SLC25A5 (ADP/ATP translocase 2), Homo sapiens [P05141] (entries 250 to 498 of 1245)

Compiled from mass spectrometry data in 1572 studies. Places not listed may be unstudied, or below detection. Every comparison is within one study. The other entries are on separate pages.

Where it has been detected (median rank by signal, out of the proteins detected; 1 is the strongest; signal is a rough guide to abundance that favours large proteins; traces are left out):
* jejunal mucosa; no. 190 of 6400 (1 study)
* Ramos cells; no. 160 of 4500 (5 studies, 79 to 260)
* myospheres; no. 120 of 2500 (1 study)
* keratinocytes; no. 150 of 4000 (5 studies, 100 to 2100)
* stem cell-derived islets; no. 170 of 4700 (1 study)
* adipose-derived mesenchymal stromal cells; no. 19 of 57 (1 study)
* iPSC-derived endothelial cells; no. 210 of 6700 (1 study)
* iPSC-derived microglia; no. 180 of 4800 (4 studies, 32 to 550)
* cultured breast cell line; no. 210 of 6900 (1 study)
* ovarian carcinoma; no. 170 of 4400 (1 study)
* Huh7 cells; no. 210 of 6500 (14 studies, middle half 82 to 480)
* MDA-MB-231 cells; no. 170 of 4200 (39 studies, middle half 59 to 440)
* HUVEC; no. 200 of 6000 (7 studies, 99 to 780)
* KM12L4a cells; no. 200 of 5600 (1 study)
* HBEC3-KT cells; no. 180 of 4600 (1 study)
* HSMM-C3 cells; no. 170 of 4100 (1 study)
* THP-1 cells; no. 180 of 4400 (20 studies, middle half 110 to 580)
* adipose tissue mast cells; no. 150 of 3000 (1 study)
* NALM-6 cells; no. 250 of 8100 (1 study)
* monocyte-derived mature dendritic cells (Homo sapiens with Human alphaherpesvirus 1); no. 170 of 3900 (1 study)
* OVCAR-8 cells; no. 210 of 6000 (3 studies, 84 to 940)
* mature monocyte-derived dendritic cells; no. 170 of 3800 (1 study)
* NCI-H1975 cells; no. 210 of 5500 (2 studies, 180 to 230)
* GSC456 glioblastoma stem cells; no. 230 of 7000 (1 study)
* mature monocyte-derived dendritic cells (Homo sapiens with human herpesvirus 1); no. 170 of 3800 (1 study)
* bronchial epithelial cells; no. 170 of 3600 (2 studies, 83 to 250)
* BE(2)-C cells; no. 210 of 5400 (2 studies, 22 to 390)
* glioblastoma stem cells; no. 150 of 2900 (2 studies, 76 to 230)
* monocyte-derived mature dendritic cells; no. 180 of 3900 (1 study)
* BJ fibroblasts; no. 140 of 2500 (1 study)
* embryonic stem cells; no. 240 of 7100 (6 studies, 79 to 840)
* jejunal enteroids; no. 240 of 6700 (1 study)
* iPSC-derived midbrain progenitor cells; no. 230 of 6700 (1 study)
* medulla oblongata; no. 160 of 2900 (1 study)
* MO3.13 cells; no. 130 of 2000 (3 studies, 100 to 290)
* duodenum; no. 110 of 1300 (2 studies, 94 to 120)
* liver; no. 200 of 4700 (21 studies, middle half 94 to 260)
* iPSC-derived cardiomyocyte differentiation culture; no. 190 of 4400 (1 study)
* iPSC-derived neurons; no. 240 of 6600 (5 studies, 37 to 520)
* H1299 cells; no. 250 of 7300 (3 studies, 52 to 440)
* skin mast cells; no. 160 of 2900 (1 study)
* kidney; no. 150 of 2500 (9 studies, middle half 79 to 200)
* neuroepithelial stem cells; no. 170 of 3200 (1 study)
* enteroids; no. 240 of 6300 (1 study)
* T2 cells; no. 210 of 4700 (1 study)
* internal thoracic artery endothelial cells; no. 160 of 3000 (1 study)
* SH-SY5Y cells; no. 260 of 7300 (14 studies, middle half 200 to 520)
* T-REx-293 cells; no. 250 of 7100 (2 studies, 180 to 320)
* iPS cells; no. 180 of 3400 (5 studies, 77 to 250)
* T-ALL cells; no. 210 of 4800 (2 studies, 97 to 320)
* adrenal gland; no. 240 of 6300 (3 studies, 120 to 360)
* pancreatic neuroendocrine neoplasm; no. 260 of 7000 (1 study)
* colorectal tumor; no. 200 of 4000 (5 studies, 53 to 460)
* SK-BR-3 cells; no. 230 of 5600 (3 studies, 75 to 650)
* HT-1080 cells; no. 220 of 5000 (5 studies, 150 to 720)
* UMRC-2 cells; no. 150 of 2400 (1 study)
* glomeruli; no. 180 of 3300 (2 studies, 120 to 240)
* MUTZ-3 cells; no. 200 of 4200 (1 study)
* amygdala; no. 130 of 1700 (1 study)
* LNCaP AI cells; no. 260 of 6700 (1 study)
* breast tumor; no. 190 of 3700 (8 studies, middle half 120 to 620)
* HUVEC-CS cells; no. 250 of 5900 (1 study)
* retina; no. 200 of 4100 (2 studies, 63 to 350)
* MCF10A cells; no. 190 of 3400 (11 studies, middle half 59 to 310)
* NCI-H2030 cells; no. 240 of 5600 (2 studies, 71 to 410)
* oocytes; no. 140 of 1900 (1 study)
* RPMI-8226 cells; no. 220 of 4900 (3 studies, 50 to 290)
* Panc 10.05 cells; no. 240 of 5500 (1 study)
* sonicate fluid; no. 170 of 2700 (1 study)
* AML cells; no. 250 of 5800 (4 studies, 75 to 1900)
* hepatocyte spheroids; no. 190 of 3200 (3 studies, 58 to 200)
* dentate gyrus; no. 230 of 4900 (1 study)
* SUIT-2 cells; no. 160 of 2300 (2 studies, 63 to 250)
* skin tumor; no. 76 of 530 (1 study)
* gastric cancer cell lines; no. 290 of 7500 (1 study)
* prefrontal cortex; no. 230 of 5000 (2 studies, 170 to 300)
* bronchial epithelial cells (Homo sapiens with Severe acute respiratory syndrome coronavirus 2); no. 240 of 5400 (1 study)
* induced hepatocytes; no. 250 of 5900 (1 study)
* A549-ACE2 cells (Homo sapiens with Severe acute respiratory syndrome coronavirus 2); no. 250 of 5700 (3 studies, 85 to 3600)
* mature monocyte-derived dendritic cells (Homo sapiens with human herpesvirus 2); no. 210 of 3800 (1 study)
* colon mucosa; no. 200 of 3700 (4 studies, 110 to 470)
* peripheral blood mononuclear cells; no. 260 of 5900 (5 studies, 97 to 1200)
* IGROV1 cells; no. 240 of 5200 (1 study)
* OECM-1 cells; no. 280 of 6700 (1 study)
* interventricular septum; no. 250 of 5400 (1 study)
* bronchial epithelial cells (Homo sapiens with Severe acute respiratory syndrome-related coronavirus); no. 250 of 5400 (1 study)
* HL-60 cells; no. 230 of 4600 (6 studies, 120 to 530)
* WM-266-4 cells; no. 170 of 2500 (1 study)
* Hs 766T cells; no. 170 of 2400 (2 studies, 44 to 300)
* A549-ACE2 cells (Homo sapiens with Severe acute respiratory syndrome-related coronavirus); no. 260 of 5700 (1 study)
* temporal artery; no. 230 of 4200 (1 study)
* monocyte-derived mature dendritic cells (Homo sapiens with Human alphaherpesvirus 2); no. 220 of 3900 (1 study)
* LS1034 cells; no. 310 of 7900 (1 study)
* SK-HEP-1 cells; no. 220 of 3600 (1 study)
* SUM159PT cells; no. 270 of 5600 (6 studies, 82 to 1200)
* LUHMES cells; no. 250 of 4700 (2 studies, 100 to 400)
* epidermis; no. 140 of 1400 (4 studies, 67 to 280)
* acute myeloid leukemia cells; no. 240 of 4300 (1 study)
* peripheral blood AML blasts; no. 270 of 5500 (1 study)
* BT12 cells; no. 180 of 2400 (1 study)
* SQ20B cells; no. 210 of 3200 (1 study)
* RD cells (Homo sapiens with Enterovirus A71); no. 190 of 2600 (1 study)
* KURAMOCHI cells; no. 270 of 5100 (1 study)
* nasal mucosa; no. 240 of 4000 (1 study)
* LM3 cells; no. 270 of 5300 (1 study)
* DLD-1 cells; no. 250 of 4200 (8 studies, middle half 150 to 370)
* thyroid; no. 170 of 1900 (3 studies, 100 to 920)
* pluripotent stem cells; no. 290 of 5600 (1 study)
* bone marrow; no. 240 of 3800 (2 studies, 230 to 250)
* gingival fibroblasts (Homo sapiens with Human alphaherpesvirus 1); no. 280 of 5200 (1 study)
* AsPC-1 cells; no. 240 of 4000 (3 studies, 50 to 300)
* fibroblasts; no. 290 of 5700 (6 studies, 12 to 1900)
* A549-ACE2 cells; no. 290 of 5700 (3 studies, 77 to 3700)
* coronary artery endothelial cells; no. 220 of 3100 (3 studies, 150 to 610)
* HMy2.C1R cells; no. 350 of 7700 (1 study)
* esophagus; no. 210 of 2800 (6 studies, 64 to 440)
* exocrine pancreas; no. 300 of 5800 (2 studies, 57 to 540)
* GAMG cells; no. 330 of 7000 (2 studies, 100 to 570)
* pancreatic stroma; no. 290 of 5300 (1 study)
* left ventricle myocardium; no. 210 of 2700 (2 studies, 77 to 340)
* LN-18 cells; no. 190 of 2300 (1 study)
* ES-2 cells; no. 280 of 4800 (1 study)
* MelJuso cells; no. 240 of 3400 (1 study)
* honeycomb cyst airway; no. 240 of 3500 (1 study)
* HD-MB03 cells; no. 270 of 4300 (2 studies, 75 to 460)
* intracellular in epithelial cells (Pseudomonas aeruginosa with Homo sapiens); no. 260 of 4200 (1 study)
* epidermis of skin equivalent; no. 250 of 3700 (1 study)
* PeTa cells; no. 250 of 3700 (1 study)
* SU.86.86 cells; no. 360 of 7900 (1 study)
* OCI cells; no. 220 of 2900 (1 study)
* iPSC-derived cortical neurons; no. 300 of 5500 (2 studies, 130 to 480)
* bone marrow plasma cells; no. 260 of 3900 (1 study)
* AC16 cells (Homo sapiens with Severe acute respiratory syndrome coronavirus 2); no. 270 of 4400 (1 study)
* SK-N-BE(2)-C cells; no. 280 of 4700 (1 study)
* liver sinusoidal endothelial cells; no. 340 of 6800 (1 study)
* MDA-MB-231-LM2 cells; no. 310 of 5600 (1 study)
* cerebral organoids; no. 310 of 5400 (7 studies, 30 to 1800)
* RCC4 cells; no. 330 of 6300 (1 study)
* HMC3 cells; no. 380 of 8200 (1 study)
* colorectal cancer organoids; no. 290 of 4600 (4 studies, 140 to 900)
* HAP1 cells; no. 360 of 7000 (10 studies, middle half 190 to 780)
* A549 cells (Homo sapiens with Severe acute respiratory syndrome coronavirus 2); no. 270 of 4100 (4 studies, 73 to 660)
* CFPAC-1 cells; no. 200 of 2200 (2 studies, 89 to 310)
* BT40 cells; no. 290 of 4600 (1 study)
* MSTO-211H spheroids; no. 81 of 360 (1 study)
* AML blasts; no. 300 of 5000 (1 study)
* SK-N-BE(2) cells; no. 340 of 6600 (2 studies, 87 to 600)
* microglia; no. 360 of 7200 (1 study)
* Tig120 fibroblasts; no. 250 of 3500 (1 study)
* COR-L24 cells; no. 400 of 8500 (1 study)
* EGI-1 cells; no. 330 of 5800 (1 study)
* Patu-T cells; no. 230 of 2800 (1 study)
* articular cartilage; no. 270 of 3800 (2 studies, 220 to 310)
* thoracic aorta; no. 360 of 6800 (1 study)
* glomerulus; no. 160 of 1400 (5 studies, 87 to 380)
* hepatocytes; no. 260 of 3500 (7 studies, 77 to 540)
* endometrium; no. 280 of 4000 (1 study)
* C1R cells; no. 210 of 2200 (1 study)
* cerebellar cortex; no. 170 of 1500 (1 study)
* hepatic stellate cells; no. 350 of 6400 (1 study)
* LS174T cells; no. 260 of 3500 (1 study)
* N/TERT keratinocytes; no. 300 of 4700 (1 study)
* renal proximal tubular epithelial cells; no. 380 of 7500 (1 study)
* colorectal adenoma; no. 320 of 5200 (2 studies, 310 to 330)
* pancreatic cancer cells; no. 350 of 6300 (3 studies, 69 to 660)
* BPH1 cells; no. 180 of 1600 (1 study)
* peripheral blood leukemia cells; no. 340 of 5600 (3 studies, 270 to 340)
* HCT116 cells; no. 330 of 5300 (31 studies, middle half 130 to 470)
* HaCaT cells (Homo sapiens with Human alphaherpesvirus 1); no. 340 of 5800 (1 study)
* tubulointerstitium; no. 160 of 1300 (1 study)
* OE33 cells; no. 310 of 4600 (2 studies, 43 to 580)
* 293T cells; no. 340 of 5400 (2 studies, 310 to 360)
* renal proximal tubular epithelial cells (Homo sapiens with BK polyomavirus); no. 400 of 7500 (1 study)
* SCC61 cells; no. 260 of 3300 (1 study)
* U937 cells; no. 350 of 5800 (5 studies, 68 to 670)
* 293T cells (Homo sapiens with Severe acute respiratory syndrome coronavirus 2); no. 400 of 7600 (1 study)
* MKL-1 cells (Homo sapiens with Merkel cell polyomavirus); no. 290 of 3900 (1 study)
* midbrain organoids; no. 310 of 4400 (2 studies, 240 to 380)
* lung airway cells; no. 180 of 1500 (1 study)
* small airway; no. 240 of 2600 (1 study)
* SaOS-2 cells; no. 350 of 5400 (2 studies, 99 to 600)
* ileal surface epithelium; no. 150 of 1100 (1 study)
* astrocytes (Homo sapiens with Human immunodeficiency virus 1 with Severe acute respiratory syndrome coronavirus 2); no. 360 of 5600 (1 study)
* brainstem organoids; no. 260 of 3000 (1 study)
* H1944 cells; no. 250 of 2700 (1 study)
* 451Lu cells; no. 310 of 4000 (1 study)
* astrocytes (Homo sapiens with Severe acute respiratory syndrome coronavirus 2); no. 370 of 5600 (1 study)
* H1792 cells; no. 270 of 2900 (1 study)
* BT-549 cells; no. 380 of 5900 (4 studies, 26 to 2700)
* kidney tubules; no. 350 of 5000 (1 study)
* RPE1 cells; no. 270 of 3000 (6 studies, 85 to 730)
* induced pluripotent stem cells; no. 420 of 7000 (20 studies, middle half 220 to 720)
* urothelial cells; no. 430 of 7500 (1 study)
* urothelial cells (Homo sapiens with BK polyomavirus); no. 440 of 7500 (1 study)
* amniotic fluid cells; no. 260 of 2700 (1 study)
* adipocytes; no. 310 of 3700 (2 studies, 300 to 310)
* Caco-2 cells (Homo sapiens with Severe acute respiratory syndrome coronavirus 2); no. 360 of 5100 (4 studies, 120 to 600)
* LS180 cells; no. 530 of 11000 (1 study)
* MD55A3 cells; no. 440 of 7700 (1 study)
* hepatic progenitor cells; no. 300 of 3400 (1 study)
* SK-OV-3 cells; no. 340 of 4400 (4 studies, 72 to 480)
* QBI-293 cells; no. 430 of 7000 (1 study)
* CD8+ T cells; no. 250 of 2400 (4 studies, 34 to 680)
* NCM460 cells; no. 190 of 1300 (1 study)
* KMS-34 cells; no. 350 of 4700 (1 study)
* epithelium overlying fibroblastic foci; no. 260 of 2500 (1 study)
* CD34+ bone marrow cells; no. 330 of 4100 (1 study)
* monocytes (Homo sapiens with Zika virus); no. 280 of 2800 (1 study)
* SK-MEL-28 cells; no. 440 of 7000 (2 studies, 25 to 850)
* tumor pericytes; no. 390 of 5600 (1 study)
* cerebral cortex; no. 360 of 4700 (4 studies, 180 to 740)
* granulosa cells; no. 330 of 4000 (4 studies, 120 to 930)
* 2102Ep cells; no. 300 of 3200 (1 study)
* pancreatic stellate cells; no. 340 of 4200 (1 study)
* hepatocyte-like cells; no. 300 of 3300 (1 study)
* PNT1A cells; no. 380 of 5300 (1 study)
* A431 cells; no. 420 of 6200 (4 studies, 49 to 880)
* imBMEP-A cells; no. 320 of 3500 (1 study)
* Jurkat cells; no. 410 of 5900 (16 studies, middle half 200 to 460)
* tumor; no. 420 of 6200 (1 study)
* BxPC-3 cells; no. 290 of 2800 (4 studies, 42 to 500)
* EBC-1 cells; no. 380 of 5000 (2 studies, 160 to 600)
* prostate tumor xenograft; no. 210 of 1500 (1 study)
* neural stem cell spheroids; no. 280 of 2600 (1 study)
* occipital artery; no. 350 of 4200 (1 study)
* valve interstitial cells; no. 480 of 7600 (1 study)
* cerebellum; no. 330 of 3500 (4 studies, 86 to 960)
* Capan-2 cells; no. 270 of 2400 (3 studies, 74 to 370)
* T cells; no. 340 of 3700 (7 studies, 83 to 820)
* aortic endothelial cells; no. 430 of 6100 (2 studies, 150 to 720)
* meninges; no. 270 of 2400 (1 study)
* vertebral bone; no. 100 of 360 (1 study)
* U1 cells (Homo sapiens with Human immunodeficiency virus 1); no. 450 of 6400 (1 study)
* luminal progenitor cells; no. 430 of 5800 (1 study)
* T24 cells; no. 370 of 4400 (4 studies, 39 to 1600)
* DAOY cells; no. 430 of 5900 (2 studies, 68 to 800)
* hTERT-BJ-5ta fibroblasts; no. 270 of 2300 (1 study)
* sural nerve; no. 170 of 920 (1 study)
* meibomian gland carcinoma cells; no. 340 of 3800 (1 study)
* LNCaP-abl cells; no. 250 of 1900 (1 study)
* chorionic villi; no. 190 of 1100 (2 studies, 99 to 290)
* HFF-1 cells (Homo sapiens with Human betaherpesvirus 5); no. 410 of 5100 (1 study)
* Huh7 cells (Homo sapiens with Severe acute respiratory syndrome coronavirus 2); no. 450 of 5900 (2 studies, 280 to 610)
* chronic lymphocytic leukemia cells; no. 360 of 3800 (3 studies, 120 to 670)
* alveolar type 2 epithelial cells; no. 300 of 2600 (1 study)
* bile duct; no. 310 of 2800 (2 studies, 45 to 570)
* appendix; no. 260 of 2000 (1 study)
* stratum corneum; no. 350 of 3500 (1 study)
* JSQ-3 cells; no. 340 of 3300 (1 study)